Corticosterone effects on the proteome of mouse bEnd.3 brain endothelial cells

Mouse brain endothelial bEnd.3 cells, a model of the blood-brain barrier endothelium, were exposed to 5 µM corticosterone or to medium alone for 24 h, and whole-cell proteomes were compared by label-free mass spectrometry. Corticosterone is the main glucocorticoid of rodents; it acts mainly through the glucocorticoid receptor (Nr3c1), a ligand-activated transcription factor that switches on or represses target genes during stress.

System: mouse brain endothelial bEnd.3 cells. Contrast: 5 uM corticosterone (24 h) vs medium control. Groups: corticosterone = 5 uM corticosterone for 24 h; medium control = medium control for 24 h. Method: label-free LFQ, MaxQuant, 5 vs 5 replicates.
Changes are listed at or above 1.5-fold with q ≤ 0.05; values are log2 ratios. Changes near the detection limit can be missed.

Of 5527 proteins tested, 49 were higher and 31 lower in “corticosterone” than in “medium control”.

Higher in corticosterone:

| gene name | protein name | log2 ratio | consistent replicates | q |
| --- | --- | --- | --- | --- |
| Ace | Angiotensin-converting enzyme | +3.8 | 5/5 | 4e-06 |
| Aldh1a7 | Aldehyde dehydrogenase, cytosolic 1 | +2.3 | 5/5 | 5e-07 |
| Fkbp5 | Peptidyl-prolyl cis-trans isomerase FKBP5 | +2.1 | 5/5 | 5e-07 |
| Ptgs2 | Prostaglandin G/H synthase 2 | +1.9 | 5/5 | 3e-06 |
| Ednrb | Endothelin receptor type B | +1.9 | 5/5 | 0.0002 |
| Zhx3 | Zinc fingers and homeoboxes protein 3 | +1.8 | 5/5 | 9e-05 |
| Srsf4 | Serine/arginine-rich splicing factor 4 | +1.8 | 4/5 | 0.04 |
| Castor1 | Cytosolic arginine sensor for mTORC1 subunit 1 | +1.6 | 5/5 | 5e-05 |
| Slc10a7 | Sodium/bile acid cotransporter 7 | +1.4 | 5/5 | 0.001 |
| Lgals3 | Galectin-3 | +1.4 | 5/5 | 5e-05 |
| Jam2 | Junctional adhesion molecule B | +1.3 | 5/5 | 2e-05 |
| Gda | Guanine deaminase | +1.3 | 5/5 | 0.02 |
| Fkbp14 | Peptidyl-prolyl cis-trans isomerase FKBP14 | +1.2 | 5/5 | 0.0004 |
| Reps2 | RalBP1-associated Eps domain-containing protein 2 | +1.1 | 3/3 | 0.04 |
| Adamts1 | A disintegrin and metalloproteinase with thrombospondin motifs 1 | +1.1 | 5/5 | 0.02 |
| Plcb4 | Phosphoinositide phospholipase C | +1.1 | 5/5 | 0.02 |
| Bcl2l1 | Bcl-2-like protein 1 | +1.0 | 5/5 | 0.002 |
| Rbp1 | Retinol-binding protein 1 | +1.0 | 5/5 | 2e-05 |
| Akap12 | A-kinase anchor protein 12 | +1.0 | 5/5 | 5e-06 |
| Fam117b | Protein FAM117B | +0.9 | 5/5 | 0.001 |
| Rbp7 | Retinoid-binding protein 7 | +0.9 | 5/5 | 0.005 |
| Gprc5a | Retinoic acid-induced protein 3 | +0.9 | 5/5 | 0.0006 |
| Cd47 | Leukocyte surface antigen CD47 | +0.8 | 5/5 | 0.004 |
| Smim7 | Small integral membrane protein 7 | +0.8 | 5/5 | 0.03 |
| Tns1 | Tensin-1 | +0.8 | 5/5 | 1e-06 |
| Stom | Stomatin | +0.8 | 5/5 | 6e-05 |
| Thbd | Thrombomodulin | +0.8 | 5/5 | 0.002 |
| Tspan14 | Tetraspanin-14 | +0.8 | 5/5 | 0.03 |
| Pde2a | cGMP-dependent 3',5'-cyclic phosphodiesterase | +0.8 | 5/5 | 5e-06 |
| Rtn1 | Reticulon-1 | +0.8 | 5/5 | 0.01 |
| Stard5 | StAR-related lipid transfer protein 5 | +0.7 | 5/5 | 0.02 |
| Lgalsl | Galectin-related protein | +0.7 | 4/4 | 0.02 |
| Agpat4 | 1-acyl-sn-glycerol-3-phosphate acyltransferase delta | +0.7 | 5/5 | 0.0008 |
| Plxna2 | Plexin-A2 | +0.7 | 5/5 | 0.001 |
| Mycbp2 | E3 ubiquitin-protein ligase MYCBP2 | +0.7 | 5/5 | 0.04 |
| Mpv17 | Mitochondrial inner membrane protein Mpv17 | +0.7 | 5/5 | 0.01 |
| Kdelr2 | ER lumen protein-retaining receptor 2 | +0.7 | 5/5 | 0.02 |
| Cemip2 | Cell surface hyaluronidase | +0.7 | 5/5 | 7e-05 |
| Mtatp6 | ATP synthase F(0) complex subunit a | +0.7 | 5/5 | 0.02 |
| Insr | Insulin receptor | +0.7 | 5/5 | 0.01 |
| Ceacam1/Ceacam2 | Cell adhesion molecule CEACAM1 | +0.6 | 5/5 | 0.03 |
| Arl8a | ADP-ribosylation factor-like protein 8A | +0.6 | 5/5 | 0.01 |
| Noa1 | Nitric oxide-associated protein 1 | +0.6 | 4/4 | 0.04 |
| Jcad | Junctional cadherin 5-associated protein | +0.6 | 5/5 | 3e-05 |
| Gpr107 | Protein GPR107 | +0.6 | 5/5 | 0.04 |
| Itpr2 | Inositol 1,4,5-trisphosphate-gated calcium channel ITPR2 | +0.6 | 5/5 | 0.01 |
| Gprc5b | G-protein coupled receptor family C group 5 member B | +0.6 | 5/5 | 0.03 |

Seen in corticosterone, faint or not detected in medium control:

| symbol | protein name | replicates detected |
| --- | --- | --- |
| Slc38a2 | Sodium-coupled neutral amino acid symporter 2 | 5/5 |
| Nras | GTPase NRas | 4/5 |

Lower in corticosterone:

| symbol | description | log2 ratio | consistent replicates | q |
| --- | --- | --- | --- | --- |
| Col8a1 | Collagen alpha-1(VIII) chain | -1.8 | 4/4 | 6e-05 |
| Dnajb6 | DnaJ homolog subfamily B member 6 | -1.6 | 5/5 | 0.04 |
| Tk1 | Thymidine kinase, cytosolic | -1.5 | 5/5 | 0.003 |
| Nr3c1 | Glucocorticoid receptor | -1.3 | 5/5 | 0.02 |
| Uhrf1 | E3 ubiquitin-protein ligase UHRF1 | -1.3 | 5/5 | 0.0003 |
| Hells | Lymphocyte-specific helicase | -1.2 | 5/5 | 0.0006 |
| Fn1 | Fibronectin | -1.1 | 5/5 | 2e-05 |
| Rrm2 | Ribonucleoside-diphosphate reductase subunit M2 | -1.1 | 4/4 | 0.009 |
| Cxcl12 | Stromal cell-derived factor 1 | -1.1 | 5/5 | 0.004 |
| Rtp4 | Receptor-transporting protein 4 | -1.1 | 4/4 | 0.01 |
| Fam219a | Protein FAM219A | -1.0 | 5/5 | 0.04 |
| Anln | Anillin | -1.0 | 5/5 | 0.01 |
| Med28 | Mediator of RNA polymerase II transcription subunit 28 | -0.9 | 5/5 | 0.01 |
| Ftl1 | Ferritin light chain 1 | -0.9 | 5/5 | 0.001 |
| Cpped1 | Serine/threonine-protein phosphatase CPPED1 | -0.9 | 5/5 | 2e-05 |
| Timeless | Protein timeless homolog | -0.9 | 5/5 | 0.03 |
| Kirrel1 | Kin of IRRE-like protein 1 | -0.9 | 5/5 | 0.001 |
| Col18a1 | Collagen alpha-1(XVIII) chain | -0.9 | 5/5 | 1e-06 |
| Ttc3 | E3 ubiquitin-protein ligase TTC3 | -0.8 | 4/4 | 0.04 |
| Racgap1 | Rac GTPase-activating protein 1 | -0.8 | 5/5 | 0.005 |
| Dhx40 | Probable ATP-dependent RNA helicase DHX40 | -0.8 | 5/5 | 0.03 |
| Btd | Biotinidase | -0.7 | 5/5 | 0.004 |
| Top2a | DNA topoisomerase 2-alpha | -0.7 | 5/5 | 0.003 |
| Septin5 | Septin-5 | -0.7 | 5/5 | 0.01 |
| Gtse1 | G2 and S phase-expressed protein 1 | -0.7 | 5/5 | 0.01 |
| Vps37c | Vacuolar protein sorting-associated protein 37C | -0.6 | 5/5 | 0.04 |
| Deptor | DEP domain-containing mTOR-interacting protein | -0.6 | 5/5 | 0.02 |
| Kank1 | KN motif and ankyrin repeat domains 1 | -0.6 | 5/5 | 0.05 |
| Vwf | von Willebrand factor | -0.6 | 5/5 | 0.03 |
| Tbl1xr1 | F-box-like/WD repeat-containing protein TBL1XR1 | -0.6 | 5/5 | 0.04 |

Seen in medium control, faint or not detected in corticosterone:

| symbol | name | replicates detected |
| --- | --- | --- |
| Armc1 | Armadillo repeat-containing protein 1 | 4/5 |

FKBP5, a textbook glucocorticoid-receptor target, rises, while the receptor itself (Nr3c1) falls, in line with the known ligand-induced downregulation of the receptor. Angiotensin-converting enzyme shows the largest increase. Several proliferation-related proteins, including thymidine kinase 1, ribonucleotide reductase M2, topoisomerase 2-alpha, UHRF1 and HELLS, are lower, consistent with the growth-slowing effect of glucocorticoids.